== XP_001927830.4, 78 kDa glucose-regulated protein isoform X2, Sus scrofa ==

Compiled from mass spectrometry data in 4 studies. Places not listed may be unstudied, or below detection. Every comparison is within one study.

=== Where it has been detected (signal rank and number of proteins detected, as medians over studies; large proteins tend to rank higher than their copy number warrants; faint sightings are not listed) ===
- muscle satellite cells  #40 of 2700 (1 study)
- maxillary alveolar bone  #33 of 430 (1 study)
- mandibular alveolar bone  #33 of 400 (1 study)
- skeletal muscle  #180 of 1800 (2 studies, 160 to 190)
- skeletal muscle (thigh)  #210 of 1700 (1 study)
- skeletal muscle (upper arm)  #200 of 1600 (1 study)
- heart  #200 of 1300 (2 studies, 110 to 290)
- biceps femoris muscle  #240 of 910 (1 study)
- triceps brachii muscle  #240 of 950 (1 study)

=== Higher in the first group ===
- DMD exon 52 deletion vs wild type, 4 months old — skeletal muscle of domestic pigs — 1.5× (n=4)
- DMD exon 52 deletion vs wild type, older than 6 months — skeletal muscle of domestic pigs — 1.7× (n=2)